Title: Lectin, mannose binding 2 (LMAN2) in Gallus gallus [A0A1D5PW25]

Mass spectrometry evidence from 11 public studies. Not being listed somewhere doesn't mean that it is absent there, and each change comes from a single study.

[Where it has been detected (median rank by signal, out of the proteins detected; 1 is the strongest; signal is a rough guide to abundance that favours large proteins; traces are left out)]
midbrain [rank 360 of 5800 (1 study)]
liver [rank 370 of 5300 (1 study)]
chondrogenic micromass culture [rank 480 of 5900 (1 study)]
brain [rank 750 of 6300 (1 study)]
DT40 cells [rank 730 of 5100 (2 studies, 500 to 970)]
blood plasma [rank 320 of 660 (1 study)]
bursa of Fabricius (Gallus gallus with Reticuloendotheliosis virus) [rank 1500 of 5600 (1 study)]
embryonic fibroblasts [rank 1100 of 2300 (1 study)]

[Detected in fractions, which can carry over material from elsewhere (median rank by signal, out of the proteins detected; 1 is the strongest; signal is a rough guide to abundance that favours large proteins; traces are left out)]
pectoralis major muscle, sarcoplasmic reticulum [rank 320 of 1700 (1 study)]

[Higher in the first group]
day 6 vs day 1 of chondrogenic culture — chondrogenic micromass cultures from chicken embryonic limb bud chondroprogenitor cells — 1.5x (n=3)

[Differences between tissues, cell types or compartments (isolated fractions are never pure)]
migrasomes (collagen) vs cell body — Gallus gallus embryo cells — 4.1x higher (n=3)